**Rho-related GTP-binding protein RhoC (RHOC) in Homo sapiens (entries 1 to 242 of 728)**

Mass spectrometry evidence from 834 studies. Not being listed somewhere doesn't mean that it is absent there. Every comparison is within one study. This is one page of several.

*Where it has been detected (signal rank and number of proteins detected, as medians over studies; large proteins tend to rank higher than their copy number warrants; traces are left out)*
- cholangiocytes	#190 of 7500 (1 study)
- intestinal organoid monolayers (Homo sapiens with microbial community)	#180 of 6300 (1 study)
- low-grade serous ovarian carcinoma cell lines	#180 of 5500 (1 study)
- bone marrow mesenchymal progenitor cells	#170 of 3500 (1 study)
- trophectoderm-like cells	#270 of 8600 (1 study)
- HEL cells	#220 of 5500 (1 study)
- jejunal enterocytes	#270 of 6200 (1 study)
- intestinal epithelial cell monolayers	#270 of 5500 (1 study)
- brain microvascular endothelial cells	#260 of 4900 (5 studies, 230 to 890)
- AGS cells	#270 of 5300 (3 studies, 210 to 550)
- keratinocytes	#270 of 4100 (6 studies, 87 to 2800)
- bronchial epithelial cells (Homo sapiens with Severe acute respiratory syndrome coronavirus 2)	#320 of 5400 (1 study)
- dental pulp stem cells	#300 of 4400 (1 study)
- head and neck squamous cell carcinoma tumor	#440 of 9200 (1 study)
- A-498 cells	#390 of 7400 (1 study)
- Huh7 cells (Homo sapiens with Dengue virus)	#200 of 1800 (1 study)
- HUVEC-CS cells	#360 of 5900 (1 study)
- Huh7 cells (Homo sapiens with Zika virus)	#200 of 1800 (1 study)
- myoblasts (Homo sapiens with Zika virus)	#270 of 3300 (1 study)
- articular chondrocytes	#400 of 7200 (1 study)
- bronchial epithelial cells (Homo sapiens with Severe acute respiratory syndrome-related coronavirus)	#350 of 5400 (1 study)
- myoblasts	#290 of 3400 (1 study)
- Huh7 cells (Homo sapiens with Poliovirus)	#210 of 1800 (1 study)
- medulla oblongata	#270 of 2900 (1 study)
- astrocytes	#320 of 4000 (3 studies, 250 to 1800)
- HSMM-C3 cells	#340 of 4100 (1 study)
- bronchial epithelial cells	#330 of 3600 (2 studies, 310 to 340)
- femoral artery	#330 of 3600 (1 study)
- BJ fibroblasts	#270 of 2500 (1 study)
- temporal lobe	#340 of 3800 (1 study)
- placental villi (Homo sapiens with Zika virus)	#320 of 3200 (1 study)
- endometrium	#360 of 4000 (1 study)
- ovary	#350 of 3600 (2 studies)
- endothelial cells	#300 of 2700 (2 studies, 110 to 490)
- occipital cortex	#370 of 3800 (1 study)
- jejunal mucosa	#480 of 6400 (1 study)
- adipose-derived stem cells	#330 of 3100 (1 study)
- parietal cortex	#370 of 3700 (1 study)
- myotubes	#420 of 4800 (1 study)
- circulating osteoprogenitor cells	#340 of 2900 (1 study)
- enteroids	#500 of 6300 (1 study)
- A431 cells	#500 of 6200 (4 studies, 190 to 710)
- frontal cortex	#410 of 4100 (3 studies, 240 to 2700)
- bile duct	#330 of 2800 (2 studies, 100 to 560)
- prostate	#320 of 2500 (5 studies, 190 to 1500)
- KGN cells	#410 of 4100 (3 studies, 190 to 550)
- patient-derived glioblastoma cells	#420 of 4100 (1 study)
- 3D intestinal model	#220 of 1100 (1 study)
- 3D intestinal model (Homo sapiens with Entamoeba histolytica)	#240 of 1200 (1 study)
- pancreatic cancer cell lines	#400 of 3500 (1 study)
- interventricular septum	#500 of 5400 (1 study)
- jejunal enteroids	#560 of 6700 (1 study)
- H441 cells	#600 of 7700 (2 studies, 590 to 610)
- LPS141 cells	#560 of 6600 (1 study)
- tumor pericytes	#520 of 5600 (1 study)
- HLE-B3 cells	#480 of 4600 (1 study)
- SK-OV-3 cells	#440 of 3900 (3 studies, 360 to 890)
- BT40 cells	#480 of 4600 (1 study)
- hTERT RPE-1 cells	#610 of 7100 (3 studies, 290 to 3500)
- terminal ileum	#280 of 1500 (1 study)
- RH36 cells	#470 of 4300 (1 study)
- NCH82 cells	#370 of 2600 (1 study)
- RCC4 cells	#580 of 6300 (1 study)
- intermediate monocytes	#470 of 4100 (1 study)
- HFFF2 cells	#600 of 6700 (1 study)
- U-87 MG cells	#560 of 5400 (2 studies, 480 to 640)
- adrenal gland	#600 of 6300 (3 studies, 540 to 5000)
- SEM cells	#700 of 8100 (1 study)
- dermal fibroblasts	#590 of 5700 (7 studies, 180 to 1900)
- HMEC-1 cells	#450 of 3300 (1 study)
- anus	#400 of 2600 (1 study)
- umbilical vein endothelial cells	#570 of 5400 (5 studies, 200 to 2000)
- semen	#280 of 1300 (2 studies, 170 to 390)
- glioma stem cells	#680 of 7000 (3 studies, 520 to 4400)
- thoracic aorta	#660 of 6800 (1 study)
- amnion	#370 of 2100 (1 study)
- thyroid	#380 of 2200 (1 study)
- proximal colon	#320 of 1600 (1 study)
- placental villi	#480 of 3200 (1 study)
- distal colon	#340 of 1600 (1 study)
- fibroblasts (Homo sapiens with Human betaherpesvirus 5)	#710 of 6900 (1 study)
- appendix	#390 of 2000 (1 study)
- OVCAR-8 cells	#670 of 6000 (1 study)
- foreskin fibroblasts	#740 of 7200 (1 study)
- EBC-1 cells	#620 of 5000 (2 studies, 320 to 920)
- HFFF-TERT fibroblasts (Homo sapiens with human cytomegalovirus)	#670 of 5800 (1 study)
- cytotrophoblast progenitor cells	#480 of 2900 (1 study)
- epiretinal membrane	#310 of 1200 (1 study)
- lung adenocarcinoma cells	#690 of 5600 (3 studies, 390 to 2000)
- medulloblastoma	#780 of 7200 (1 study)
- N/TERT keratinocytes	#640 of 4700 (1 study)
- placenta	#470 of 2500 (1 study)
- iPSC-derived macrophages	#690 of 5300 (3 studies, 540 to 4100)
- tear fluid and conjunctival cells	#320 of 1100 (1 study)
- teratoma	#560 of 3400 (1 study)
- metastatic tumor	#440 of 2100 (1 study)
- HFFF2 cells (Homo sapiens with Human betaherpesvirus 5)	#800 of 6800 (1 study)
- LGG275 astrocytoma cells	#710 of 5300 (1 study)
- cardiac organoids	#710 of 5200 (2 studies, 570 to 850)
- BT12 cells	#480 of 2400 (1 study)
- aortic valve	#610 of 3800 (1 study)
- CHLA-266 cells	#520 of 2700 (1 study)
- fibroblasts (Homo sapiens with human cytomegalovirus)	#820 of 6600 (1 study)
- left atrium	#740 of 5300 (1 study)
- SKOV3-IP1 cells	#820 of 6300 (1 study)
- A549 cells (Homo sapiens with Influenza B virus)	#760 of 5300 (1 study)
- H226 cells	#580 of 3100 (1 study)
- inner limiting membrane	#270 of 670 (1 study)
- gingival fibroblasts (Homo sapiens with Human alphaherpesvirus 1)	#750 of 5200 (1 study)
- kidney tubulointerstitium	#870 of 6800 (1 study)
- proximal tubular epithelial cells	#840 of 6400 (1 study)
- neuroepithelial stem cells	#610 of 3200 (1 study)
- cardiac microtissue	#620 of 3300 (1 study)
- H1299 cells	#920 of 7300 (3 studies, 550 to 2800)
- endometrial organoids	#350 of 1100 (1 study)
- HT-1080 cells	#780 of 5000 (5 studies, 620 to 4900)
- HFF-1 cells	#820 of 5400 (3 studies, 360 to 2000)
- low-grade serous ovarian cancer cells	#650 of 3400 (1 study)
- BT-20 cells	#1000 of 8100 (1 study)
- right atrial appendage	#700 of 3900 (1 study)
- iPSC-derived midbrain dopaminergic neurons	#930 of 6800 (2 studies, 870 to 990)
- H4 neuroglioma cells	#670 of 3500 (1 study)
- H1975 cells	#630 of 3000 (1 study)
- HK-2 cells (Homo sapiens with Severe acute respiratory syndrome coronavirus 2)	#760 of 4300 (1 study)
- Hs 578T cells	#880 of 5600 (2 studies, 570 to 1200)
- A549 cells (Homo sapiens with Influenza A virus)	#870 of 5600 (3 studies, 440 to 1600)
- iPSC-derived astrocytes	#960 of 6800 (2 studies, 330 to 1600)
- AC16 cells (Homo sapiens with Severe acute respiratory syndrome coronavirus 2)	#780 of 4400 (1 study)
- A431/CCKBR cells	#700 of 3500 (1 study)
- breast tumor	#810 of 4600 (5 studies, 510 to 4400)
- MSTO-211H spheroids	#230 of 360 (1 study)
- HepaRG cells	#570 of 2200 (3 studies, 380 to 810)
- lung	#840 of 4700 (5 studies, 300 to 3500)
- bone marrow stromal cells	#650 of 2800 (2 studies, 560 to 740)
- feces	#300 of 610 (1 study)
- SK-MEL-2 cells	#990 of 6600 (1 study)
- EA.hy926 cells	#1100 of 7900 (2 studies, 230 to 2000)
- tonsil	#580 of 2200 (1 study)
- SCC61 cells	#710 of 3300 (1 study)
- umbilical artery	#280 of 500 (1 study)
- skeletal muscle myotubes	#760 of 3600 (1 study)
- bone marrow stromal stem cells	#780 of 3700 (1 study)
- heart	#840 of 4200 (3 studies, 400 to 1200)
- ERα-CALUX cells	#890 of 4700 (1 study)
- T24 cells	#1000 of 6100 (2 studies, 150 to 1900)
- HGEK-16 gingival keratinocytes (Homo sapiens with Aggregatibacter aphrophilus)	#750 of 3300 (1 study)
- kidney cortex	#900 of 4600 (2 studies, 540 to 1300)
- HaCaT cells (Homo sapiens with Human alphaherpesvirus 1)	#1000 of 5800 (1 study)
- iPSC-derived cortical neurons	#990 of 5500 (2 studies, 450 to 1500)
- NCI-H2030 cells	#1000 of 5600 (2 studies)
- HaCaT cells	#860 of 3900 (5 studies, 440 to 2200)
- GAMG cells	#1100 of 6600 (1 study)
- EGI-1 cells	#1000 of 5800 (1 study)
- skin fibroblasts	#930 of 4500 (5 studies, 360 to 1500)
- HFF-1 cells (Homo sapiens with Human betaherpesvirus 5)	#990 of 5100 (1 study)
- THP-1 macrophages	#980 of 4900 (7 studies, 120 to 4400)
- MCF7-TR cells	#790 of 3100 (1 study)
- placenta barrier model	#1200 of 7000 (1 study)
- liver sinusoidal endothelial cells	#1200 of 6800 (1 study)
- Panc-1 cells	#1000 of 5300 (7 studies, 260 to 1500)
- seminal vesicle	#610 of 1800 (1 study)
- fibroblasts	#980 of 4700 (4 studies, 340 to 1700)
- 1321N1 cells	#1500 of 11000 (1 study)
- HGEK-16 gingival keratinocytes (Homo sapiens with Aggregatibacter actinomycetemcomitans)	#830 of 3300 (1 study)
- hepatic stellate cells	#1200 of 6400 (1 study)
- bone marrow mesenchymal stem cells	#910 of 4000 (3 studies, 820 to 4800)
- PC-3 and PC-3M cells	#750 of 2600 (1 study)
- coronary artery endothelial cells	#860 of 3400 (2 studies, 500 to 1200)
- U2OS cells	#1100 of 5900 (12 studies, middle half 590 to 2300)
- urothelial cells	#1300 of 7500 (1 study)
- HGEK-16 gingival keratinocytes (Homo sapiens with Aggregatibacter aphrophilus with Aggregatibacter actinomycetemcomitans)	#850 of 3300 (1 study)
- urothelial cells (Homo sapiens with BK polyomavirus)	#1300 of 7500 (1 study)
- Jurkat cells	#1200 of 6500 (11 studies, middle half 780 to 2200)
- RPE1 cells	#930 of 3800 (4 studies, 400 to 1100)
- oral squamous cell carcinoma	#1000 of 4600 (1 study)
- RD cells	#1300 of 7700 (2 studies, 420 to 2300)
- hepatocyte spheroids	#860 of 3200 (3 studies, 500 to 890)
- right atrium	#1100 of 5200 (2 studies, 690 to 1600)
- MD55A3 cells	#1400 of 7700 (1 study)
- T47D cells	#1100 of 4800 (3 studies, 830 to 3600)
- HGEK-16 gingival keratinocytes	#870 of 3100 (1 study)
- colorectal tumor	#1100 of 5100 (4 studies, 910 to 1900)
- skin organoid epidermis	#1300 of 7100 (1 study)
- renal proximal tubular epithelial cells (Homo sapiens with BK polyomavirus)	#1400 of 7500 (1 study)
- THP-1 cells	#980 of 3900 (7 studies, 210 to 4000)
- left ventricle	#1100 of 5000 (3 studies, 750 to 2300)
- K562 cells	#1300 of 6100 (19 studies, middle half 750 to 1900)
- MCF10A cells	#1200 of 5600 (7 studies, 320 to 3700)
- subcutaneous adipose tissue	#1000 of 3900 (1 study)
- induced hepatocytes	#1200 of 5900 (1 study)
- brain	#1100 of 4700 (3 studies, 440 to 3100)
- differentiated neurons	#940 of 3200 (1 study)
- HK-2 cells	#1100 of 4600 (2 studies, 790 to 1500)
- medulla-derived Silk-Ovarioids	#400 of 580 (1 study)
- HFFF-TERT fibroblasts (Homo sapiens with Human betaherpesvirus 5)	#1400 of 7000 (2 studies, 1300 to 1500)
- A549 cells (Homo sapiens with Severe acute respiratory syndrome coronavirus 2)	#1300 of 6000 (2 studies, 670 to 2000)
- exocrine pancreas parenchyma	#1300 of 5900 (1 study)
- Huh7 cells	#1500 of 7400 (9 studies, middle half 640 to 2400)
- sperm	#870 of 2600 (7 studies, 120 to 1900)
- HMy2.C1R cells	#1500 of 7700 (1 study)
- lung tumor	#1400 of 6600 (3 studies, 450 to 3100)
- NCI-H1975 cells	#1300 of 5500 (2 studies, 1100 to 1500)
- HEK293T cells	#1400 of 6400 (17 studies, middle half 770 to 2400)
- 786-O cells	#710 of 1600 (1 study)
- HT-29 cells	#1600 of 8000 (4 studies, 21 to 2200)
- urinary bladder	#1200 of 4600 (1 study)
- paraganglioma	#1000 of 3500 (1 study)
- HCC38 cells	#550 of 960 (1 study)
- renal proximal tubular epithelial cells	#1500 of 7500 (1 study)
- NCI-H838 cells	#1000 of 3100 (1 study)
- mature monocyte-derived dendritic cells	#1100 of 3800 (1 study)
- MCF7 cells	#1200 of 4600 (26 studies, middle half 450 to 1900)
- cerebellar cortex	#700 of 1500 (1 study)
- pancreatic stellate cells	#960 of 2800 (2 studies, 740 to 1200)
- DKFZ-BT40 cells	#1400 of 5600 (1 study)
- OCI cells	#980 of 2900 (1 study)
- CFPAC-1 cells	#830 of 2100 (1 study)
- SUIT-2.028 cells	#770 of 1700 (1 study)
- A1847 cells	#1200 of 4400 (1 study)
- SNU-475 cells	#590 of 1000 (1 study)
- podocytes	#920 of 2400 (1 study)
- MIA PaCa-2 cells	#1500 of 6100 (7 studies, 420 to 3400)
- mature monocyte-derived dendritic cells (Homo sapiens with human herpesvirus 2)	#1200 of 3800 (1 study)
- BT-549 cells	#1500 of 6100 (2 studies, 1100 to 1900)
- HUVEC	#1200 of 4300 (5 studies, 590 to 2600)
- MDA-MB-231 cells	#1300 of 4700 (26 studies, middle half 820 to 2200)
- ventricular zone	#960 of 2600 (1 study)
- platelets	#1100 of 3500 (3 studies, 890 to 2000)
- LN-229 cells	#1000 of 2900 (1 study)
- Caki-1 cells	#790 of 1700 (2 studies, 720 to 870)
- mature monocyte-derived dendritic cells (Homo sapiens with human herpesvirus 1)	#1200 of 3800 (1 study)
- A375 cells	#1500 of 5800 (15 studies, middle half 1100 to 2300)
- PEO1 cells	#1500 of 6300 (1 study)
- mesenchymal stem cells	#1300 of 4800 (4 studies, 450 to 3200)
- lung microvascular endothelial cells	#1300 of 4600 (1 study)
- SUIT-2 cells	#900 of 2100 (1 study)
- D283 Med cells	#1900 of 9600 (1 study)
- monocyte-derived mature dendritic cells (Homo sapiens with Human alphaherpesvirus 1)	#1200 of 3900 (1 study)
- monocyte-derived mature dendritic cells	#1200 of 3900 (1 study)
- hepatocytes	#1300 of 4300 (6 studies, 950 to 2600)
- monocyte-derived mature dendritic cells (Homo sapiens with Human alphaherpesvirus 2)	#1200 of 3900 (1 study)
- HFFF-TERT fibroblasts	#1600 of 6900 (2 studies, 1100 to 2100)